## Proteome effects of catalytically inactive LSD1 in Lsd1 knockout mouse embryonic stem cells

Lsd1 knockout CCE mouse embryonic stem cells were made to re-express an LSD1 (KDM1A) mutant carrying A540E and K662A substitutions. These changes abolish its histone demethylase activity but leave the protein available as a scaffold. The rescued cells were compared with the parental knockout cells, so the differences reflect functions of LSD1 that do not need its catalytic activity.

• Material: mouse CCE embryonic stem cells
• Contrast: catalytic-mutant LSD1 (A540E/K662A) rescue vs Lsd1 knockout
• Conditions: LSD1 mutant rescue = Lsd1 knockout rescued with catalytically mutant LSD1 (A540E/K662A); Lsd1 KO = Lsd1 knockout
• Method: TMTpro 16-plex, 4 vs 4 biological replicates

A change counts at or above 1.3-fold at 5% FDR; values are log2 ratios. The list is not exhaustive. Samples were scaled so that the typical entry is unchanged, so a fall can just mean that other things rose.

Of 5731 proteins compared, 77 were higher and 150 lower in “LSD1 mutant rescue” than in “Lsd1 KO”.

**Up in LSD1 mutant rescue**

| symbol | name | log2 fold change | q |
| --- | --- | --- | --- |
| Nek4 | Serine/threonine-protein kinase Nek4 | +1.4 | 0.0001 |
| Scd2 | Stearoyl-CoA desaturase 2 | +1.2 | 0.005 |
| Tdp2 | Tyrosyl-DNA phosphodiesterase 2 | +1.1 | 0.04 |
| Tdh | L-threonine 3-dehydrogenase, mitochondrial | +1.0 | 0.0007 |
| Ldha | L-lactate dehydrogenase A chain | +1.0 | 0.0008 |
| Cotl1 | Coactosin-like protein | +1.0 | 0.0005 |
| Slc2a1 | Solute carrier family 2, facilitated glucose transporter member 1 | +0.8 | 0.003 |
| Mif | Macrophage migration inhibitory factor | +0.7 | 0.001 |
| Dynlrb1 | Dynein light chain roadblock-type 1 | +0.7 | 0.008 |
| Atp5f1e | ATP synthase F(1) complex subunit epsilon, mitochondrial | +0.7 | 0.003 |
| Pgm1 | Phosphoglucomutase-1 | +0.7 | 0.005 |
| Pgk1 | Phosphoglycerate kinase 1 | +0.7 | 0.002 |
| Hmces | Abasic site processing protein HMCES | +0.6 | 0.0001 |
| Upp1 | Uridine phosphorylase 1 | +0.6 | 0.02 |
| Aldh1l2 | Mitochondrial 10-formyltetrahydrofolate dehydrogenase | +0.6 | 0.003 |
| Ankrd10 | Ankyrin repeat domain-containing protein 10 | +0.6 | 0.02 |
| Atp5pf | ATP synthase peripheral stalk subunit F6, mitochondrial | +0.6 | 0.001 |
| Aldoc | Fructose-bisphosphate aldolase C | +0.6 | 0.002 |
| Igfbp2 | Insulin-like growth factor-binding protein 2 | +0.6 | 0.01 |
| Nos3 | Nitric oxide synthase 3 | +0.6 | 0.001 |
| Zc3h12a | Endoribonuclease ZC3H12A | +0.6 | 0.01 |
| Enpp3 | Ectonucleotide pyrophosphatase/phosphodiesterase family member 3 | +0.6 | 0.03 |
| Castor1 | Cytosolic arginine sensor for mTORC1 subunit 1 | +0.6 | 0.008 |
| Ngly1 | Peptide-N(4)-(N-acetyl-beta-glucosaminyl)asparagine amidase | +0.6 | 0.01 |
| Eef2k | Eukaryotic elongation factor 2 kinase | +0.6 | 0.004 |
| Aldoa | Fructose-bisphosphate aldolase A | +0.6 | 0.002 |
| Dbi | Acyl-CoA-binding protein | +0.5 | 0.02 |
| Mtco2 | Cytochrome c oxidase subunit 2 | +0.5 | 0.008 |
| Armc9 | LisH domain-containing protein ARMC9 | +0.5 | 0.01 |
| Rrp1 | Ribosomal RNA processing protein 1 homolog A | +0.5 | 0.01 |
| Uhrf1 | E3 ubiquitin-protein ligase UHRF1 | +0.5 | 0.02 |
| Ldhb | L-lactate dehydrogenase B chain | +0.5 | 0.0008 |
| Tpi1 | Triosephosphate isomerase | +0.5 | 0.003 |
| Rps28 | Small ribosomal subunit protein eS28 | +0.5 | 0.03 |
| Polr3d | DNA-directed RNA polymerase III subunit RPC4 | +0.5 | 0.03 |
| Ndufa10 | NADH dehydrogenase [ubiquinone] 1 alpha subcomplex subunit 10, mitochondrial | +0.5 | 0.04 |
| Ubr7 | Putative E3 ubiquitin-protein ligase UBR7 | +0.5 | 0.0003 |
| Pklr | Pyruvate kinase PKLR | +0.5 | 0.005 |
| Gbx2 | Homeobox protein GBX-2 | +0.5 | 0.007 |
| Fbxo15 | F-box only protein 15 | +0.5 | 0.007 |
| Nfkb1 | Nuclear factor NF-kappa-B p105 subunit | +0.5 | 0.0007 |
| Nme7 | Nucleoside diphosphate kinase homolog 7 | +0.5 | 0.001 |
| Arid3a | AT-rich interactive domain-containing protein 3A | +0.5 | 0.03 |
| Gmpr | GMP reductase 1 | +0.5 | 0.007 |
| Ppp1r18 | Phostensin | +0.5 | 0.004 |
| Tgm2 | Protein-glutamine gamma-glutamyltransferase 2 | +0.5 | 0.02 |
| Rcor2 | REST corepressor 2 | +0.5 | 0.0002 |
| Slc16a3 | Monocarboxylate transporter 4 | +0.5 | 0.008 |
| Atp5f1d | ATP synthase F(1) complex subunit delta, mitochondrial | +0.5 | 0.03 |
| Kif7 | Kinesin-like protein KIF7 | +0.5 | 0.01 |
| Cox6b1 | Cytochrome c oxidase subunit 6B1 | +0.5 | 0.01 |
| Ncam1 | Neural cell adhesion molecule 1 | +0.4 | 0.01 |
| Pkm | Pyruvate kinase PKM | +0.4 | 0.003 |
| Ada | Adenosine deaminase | +0.4 | 0.03 |
| Aprt | Adenine phosphoribosyltransferase | +0.4 | 0.0003 |
| Bsg | Basigin | +0.4 | 0.007 |
| Ndufs8 | NADH dehydrogenase [ubiquinone] iron-sulfur protein 8, mitochondrial | +0.4 | 0.003 |
| Sdhb | Succinate dehydrogenase [ubiquinone] iron-sulfur subunit, mitochondrial | +0.4 | 0.008 |
| Prune2 | Protein prune homolog 2 | +0.4 | 0.01 |
| Dpysl4 | Dihydropyrimidinase-related protein 4 | +0.4 | 0.03 |
| Rars1 | Arginine--tRNA ligase, cytoplasmic | +0.4 | 0.0007 |
| Hap1 | Huntingtin-associated protein 1 | +0.4 | 0.01 |
| Ube2t | Ubiquitin-conjugating enzyme E2 T | +0.4 | 0.003 |
| Hspe1 | 10 kDa heat shock protein, mitochondrial | +0.4 | 0.005 |
| Aldh1b1 | Aldehyde dehydrogenase X, mitochondrial | +0.4 | 0.003 |
| Ifitm2 | Interferon-induced transmembrane protein 2 | +0.4 | 0.01 |
| B4galnt4 | N-acetyl-beta-glucosaminyl-glycoprotein 4-beta-N-acetylgalactosaminyltransferase 1 | +0.4 | 0.04 |
| Mvd | Diphosphomevalonate decarboxylase | +0.4 | 0.04 |
| Kdm1a | Lysine-specific histone demethylase 1A | +0.4 | 0.0009 |
| Cacybp | Calcyclin-binding protein | +0.4 | 0.002 |
| Ass1 | Argininosuccinate synthase | +0.4 | 0.006 |
| Tomm5 | Mitochondrial import receptor subunit TOM5 homolog | +0.4 | 0.002 |
| Ptpn6 | Tyrosine-protein phosphatase non-receptor type 6 | +0.4 | 0.005 |
| Aldh2 | Aldehyde dehydrogenase, mitochondrial | +0.4 | 0.004 |
| Apobec2 | C->U-editing enzyme APOBEC-2 | +0.4 | 0.02 |
| Q91WD4 | UPF0415 protein C7orf25 homolog | +0.4 | 0.02 |
| Stk17b | Serine/threonine-protein kinase 17B | +0.4 | 0.01 |

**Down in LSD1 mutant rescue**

| gene | protein | log2 fold change | q |
| --- | --- | --- | --- |
| Ptgr1 | Prostaglandin reductase 1 | -1.7 | 5e-05 |
| Rbm20 | RNA-binding protein 20 | -1.7 | 0.001 |
| Grb10 | Growth factor receptor-bound protein 10 | -1.6 | 0.0001 |
| Arhgdib | Rho GDP-dissociation inhibitor 2 | -1.6 | 0.008 |
| L3hypdh | Trans-L-3-hydroxyproline dehydratase | -1.5 | 0.0007 |
| Ccn1 | CCN family member 1 | -1.4 | 0.03 |
| Calcoco2 | Calcium-binding and coiled-coil domain-containing protein 2 | -1.3 | 0.0008 |
| Anxa3 | Annexin A3 | -1.3 | 0.0001 |
| Smpdl3b | Acid sphingomyelinase-like phosphodiesterase 3b | -1.3 | 0.0004 |
| Mypn | Myopalladin | -1.2 | 0.0005 |
| Grhl2 | Grainyhead-like protein 2 homolog | -1.1 | 0.001 |
| Idh1 | Isocitrate dehydrogenase [NADP] cytoplasmic | -1.1 | 5e-05 |
| Anxa1 | Annexin A1 | -1.1 | 0.0001 |
| Atp9a | Probable phospholipid-transporting ATPase IIA | -1.0 | 0.003 |
| Rhox5 | Homeobox protein Rhox5 | -1.0 | 0.003 |
| Eng | Endoglin | -1.0 | 0.002 |
| Itgb5 | Integrin beta-5 | -1.0 | 0.0008 |
| Sncg | Gamma-synuclein | -1.0 | 0.0008 |
| Epcam | Epithelial cell adhesion molecule | -1.0 | 0.001 |
| Myl12b | Myosin regulatory light chain 12B | -1.0 | 0.007 |
| Plaur | Urokinase plasminogen activator surface receptor | -0.9 | 0.01 |
| P2rx3 | P2X purinoceptor 3 | -0.9 | 0.0007 |
| Fabp5 | Fatty acid-binding protein 5 | -0.9 | 0.0005 |
| Slc25a20 | Mitochondrial carnitine/acylcarnitine carrier protein | -0.9 | 0.0002 |
| Myo6 | Unconventional myosin-VI | -0.9 | 0.006 |
| Fxyd6 | FXYD domain-containing ion transport regulator 6 | -0.9 | 0.002 |
| Mmrn2 | Multimerin-2 | -0.9 | 0.007 |
| Eps8 | Epidermal growth factor receptor kinase substrate 8 | -0.9 | 0.0001 |
| Bag3 | BAG family molecular chaperone regulator 3 | -0.8 | 0.002 |
| Banf1 | Barrier-to-autointegration factor | -0.8 | 0.03 |
| Arhgap8 | Rho GTPase-activating protein 8 | -0.8 | 0.005 |
| Odf2l | Protein BCAP | -0.8 | 0.03 |
| Tesc | Calcineurin B homologous protein 3 | -0.8 | 0.005 |
| Vwa5a | von Willebrand factor A domain-containing protein 5A | -0.8 | 0.005 |
| S100a6 | Protein S100-A6 | -0.8 | 0.005 |
| Ckb | Creatine kinase B-type | -0.8 | 0.0001 |
| Folr1 | Folate receptor alpha | -0.8 | 0.004 |
| Lamc2 | Laminin subunit gamma-2 | -0.8 | 0.0005 |
| Cep250 | Centrosome-associated protein CEP250 | -0.8 | 0.0007 |
| Shroom3 | Protein Shroom3 | -0.8 | 0.006 |
| Tpm4 | Tropomyosin alpha-4 chain | -0.7 | 0.0005 |
| Mapt | Microtubule-associated protein tau | -0.7 | 0.03 |
| Sgpp1 | Sphingosine-1-phosphate phosphatase 1 | -0.7 | 0.003 |
| S100a11 | Protein S100-A11 | -0.7 | 0.03 |
| Specc1 | Cytospin-B | -0.7 | 0.02 |
| Fhl1 | Four and a half LIM domains protein 1 | -0.7 | 0.007 |
| Vps37c | Vacuolar protein sorting-associated protein 37C | -0.7 | 0.01 |
| Szrd1 | SUZ RNA-binding domain-containing | -0.7 | 0.009 |
| Lama5 | Laminin subunit alpha-5 | -0.7 | 0.0007 |
| Rasip1 | Ras-interacting protein 1 | -0.7 | 0.005 |
| Mme | Neprilysin | -0.7 | 0.007 |
| Emb | Embigin | -0.7 | 0.02 |
| Col1a1 | Collagen alpha-1(I) chain | -0.7 | 0.01 |
| Gsto1 | Glutathione S-transferase omega-1 | -0.7 | 0.008 |
| Bst2 | Bone marrow stromal antigen 2 | -0.7 | 0.003 |
| Dnajc6 | Auxilin | -0.7 | 0.0005 |
| Tagln3 | Transgelin-3 | -0.7 | 0.008 |
| Nqo1 | NAD(P)H dehydrogenase [quinone] 1 | -0.6 | 0.0004 |
| Akr1b7 | Aldo-keto reductase family 1 member B7 | -0.6 | 0.0007 |
| Tdrp | Testis development-related protein | -0.6 | 0.0009 |
| Gsdmd | Gasdermin-D | -0.6 | 0.001 |
| Psap | Prosaposin | -0.6 | 0.04 |
| Tmsb10 | Thymosin beta-10 | -0.6 | 0.01 |
| Ak1 | Adenylate kinase isoenzyme 1 | -0.6 | 0.004 |
| Susd2 | Sushi domain-containing protein 2 | -0.6 | 0.002 |
| Cd63 | CD63 antigen | -0.6 | 0.04 |
| Me1 | NADP-dependent malic enzyme | -0.6 | 0.007 |
| Usp54 | Ubiquitin carboxyl-terminal hydrolase 54 | -0.6 | 0.02 |
| Myl6 | Myosin light polypeptide 6 | -0.6 | 0.008 |
| Sh2b3 | SH2B adapter protein 3 | -0.6 | 0.005 |
| Akr1b8 | Aldose reductase-related protein 2 | -0.6 | 0.0005 |
| Abcd1 | ATP-binding cassette sub-family D member 1 | -0.6 | 0.02 |
| Epb41l1 | Band 4.1-like protein 1 | -0.6 | 9e-05 |
| Ptpn14 | Tyrosine-protein phosphatase non-receptor type 14 | -0.6 | 0.01 |
| Afap1 | Actin filament-associated protein 1 | -0.6 | 0.005 |
| Tmem38b | Trimeric intracellular cation channel type B | -0.6 | 0.0008 |
| Khdc3 | KH domain-containing protein 3 | -0.6 | 0.006 |
| Acyp2 | Acylphosphatase-2 | -0.6 | 0.001 |
| Znf148 | Zinc finger protein 148 | -0.6 | 0.04 |
| Acaa2 | 3-ketoacyl-CoA thiolase, mitochondrial | -0.6 | 0.0008 |
| Scrn1 | Secernin-1 | -0.6 | 0.009 |
| Hsdl1 | Inactive hydroxysteroid dehydrogenase-like protein 1 | -0.6 | 0.003 |
| Dgke | Diacylglycerol kinase epsilon | -0.5 | 0.0009 |
| Cdca5 | Sororin | -0.5 | 0.02 |
| Myadm | Myeloid-associated differentiation marker | -0.5 | 0.04 |
| Fry | Protein furry homolog | -0.5 | 0.02 |
| Nenf | Neudesin | -0.5 | 0.05 |
| H6pd | GDH/6PGL endoplasmic bifunctional protein | -0.5 | 0.001 |
| Rbm47 | RNA-binding protein 47 | -0.5 | 0.008 |
| Npl | N-acetylneuraminate lyase | -0.5 | 0.02 |
| Pkd2 | Polycystin-2 | -0.5 | 0.02 |
| Klhl13 | Kelch-like protein 13 | -0.5 | 0.003 |
| Tmlhe | Trimethyllysine dioxygenase, mitochondrial | -0.5 | 0.03 |
| Asah1 | Acid ceramidase | -0.5 | 0.002 |
| Cdc42bpg | Serine/threonine-protein kinase MRCK gamma | -0.5 | 0.002 |
| Smyd3 | Histone-lysine N-methyltransferase SMYD3 | -0.5 | 0.0009 |
| Ggta1 | N-acetyllactosaminide alpha-1,3-galactosyltransferase | -0.5 | 0.002 |
| Ercc4 | DNA repair endonuclease XPF | -0.5 | 0.0004 |
| Ptk2b | Protein-tyrosine kinase 2-beta | -0.5 | 0.02 |
| Ano6 | Anoctamin-6 | -0.5 | 0.008 |
| Dr1 | Protein Dr1 | -0.5 | 0.005 |
| Pecam1 | Platelet endothelial cell adhesion molecule | -0.5 | 0.02 |
| Tpd52 | Tumor protein D52 | -0.5 | 0.01 |
| Echdc2 | Enoyl-CoA hydratase domain-containing protein 2, mitochondrial | -0.5 | 0.0008 |
| Gusb | Beta-glucuronidase | -0.5 | 0.01 |
| Nodal | Nodal | -0.5 | 0.04 |
| Casp8 | Caspase-8 | -0.5 | 0.005 |
| Klhl9 | Kelch-like protein 9 | -0.5 | 0.004 |
| Idh2 | Isocitrate dehydrogenase [NADP], mitochondrial | -0.5 | 0.005 |
| Arih2 | E3 ubiquitin-protein ligase ARIH2 | -0.5 | 0.0003 |
| Agpat4 | 1-acyl-sn-glycerol-3-phosphate acyltransferase delta | -0.5 | 0.003 |
| Mbnl2 | Muscleblind-like protein 2 | -0.5 | 0.0007 |
| Fam234b | Protein FAM234B | -0.5 | 0.03 |
| Lactb | Serine beta-lactamase-like protein LACTB, mitochondrial | -0.5 | 0.01 |
| Ccdc43 | Coiled-coil domain-containing protein 43 | -0.5 | 0.007 |
| Lmbrd1 | Lysosomal cobalamin transport escort protein LMBD1 | -0.5 | 0.04 |
| Myo1c | Unconventional myosin-Ic | -0.4 | 0.008 |
| Pi4k2b | Phosphatidylinositol 4-kinase type 2-beta | -0.4 | 0.04 |
| Cers5 | Ceramide synthase 5 | -0.4 | 0.03 |
| Pdlim1 | PDZ and LIM domain protein 1 | -0.4 | 0.008 |
| Dctpp1 | dCTP pyrophosphatase 1 | -0.4 | 0.04 |
| Anxa7 | Annexin A7 | -0.4 | 0.001 |
| Ikbip | Inhibitor of nuclear factor kappa-B kinase-interacting protein | -0.4 | 0.004 |
| Tagln2 | Transgelin-2 | -0.4 | 0.009 |
| Nck2 | Cytoplasmic protein NCK2 | -0.4 | 0.05 |
| Myl6b | Myosin light chain 6B | -0.4 | 0.04 |
| Gls2 | Glutaminase liver isoform, mitochondrial | -0.4 | 0.008 |
| Stx7 | Syntaxin-7 | -0.4 | 0.007 |
| Vezt | Vezatin | -0.4 | 0.02 |
| Cbs | Cystathionine beta-synthase | -0.4 | 0.04 |
| Hm13 | Signal peptide peptidase | -0.4 | 0.01 |
| Ubxn8 | UBX domain-containing protein 8 | -0.4 | 0.02 |
| Lrrfip2 | Leucine-rich repeat flightless-interacting protein 2 | -0.4 | 0.02 |
| Arhgef6 | Rho guanine nucleotide exchange factor 6 | -0.4 | 0.003 |
| Bin2 | Bridging integrator 2 | -0.4 | 0.009 |
| Iqgap1 | Ras GTPase-activating-like protein IQGAP1 | -0.4 | 0.0008 |
| Tmem39b | Transmembrane protein 39B | -0.4 | 0.02 |
| Anxa4 | Annexin A4 | -0.4 | 0.008 |
| Peg10 | Retrotransposon-derived protein PEG10 | -0.4 | 0.007 |
| Amotl2 | Angiomotin-like protein 2 | -0.4 | 0.01 |
| Nradd | Death domain-containing membrane protein NRADD | -0.4 | 0.004 |
| Farp1 | FERM, ARHGEF and pleckstrin domain-containing protein 1 | -0.4 | 0.02 |
| B3glct | Beta-1,3-glucosyltransferase | -0.4 | 0.002 |
| Ank2 | Ankyrin-2 | -0.4 | 0.003 |
| Cdh3 | Cadherin-3 | -0.4 | 0.006 |
| Mib1 | E3 ubiquitin-protein ligase MIB1 | -0.4 | 0.03 |
| Hsd17b11 | Estradiol 17-beta-dehydrogenase 11 | -0.4 | 0.004 |
| Mpp7 | MAGUK p55 subfamily member 7 | -0.4 | 0.01 |
| Shroom2 | Protein Shroom2 | -0.4 | 0.01 |
| Robo1 | Roundabout homolog 1 | -0.4 | 0.006 |

Many proteins raised in the knockout, such as Ptgr1, Grb10, Arhgdib and Grhl2, are lowered again by the inactive enzyme. Several glycolytic proteins rise, including Ldha, Pgk1, Aldoa, Aldoc, Pgm1 and the glucose transporter Slc2a1.